== Gallus gallus p21-activated protein kinase-interacting protein 1-like (PAK1IP1) ==

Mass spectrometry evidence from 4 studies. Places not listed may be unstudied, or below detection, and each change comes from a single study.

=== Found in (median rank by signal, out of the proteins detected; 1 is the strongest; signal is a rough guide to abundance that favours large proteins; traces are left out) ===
• bursa of Fabricius (Gallus gallus with Reticuloendotheliosis virus) | rank 1800 of 5600 (1 study)
• DT40 cells | rank 2000 of 5100 (2 studies, 1300 to 2700)
• chondrogenic micromass culture | rank 2500 of 5900 (1 study)

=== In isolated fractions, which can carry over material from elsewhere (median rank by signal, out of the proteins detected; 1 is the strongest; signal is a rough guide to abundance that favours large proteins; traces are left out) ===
• DT40 cells, chromatin | rank 650 of 4200 (1 study)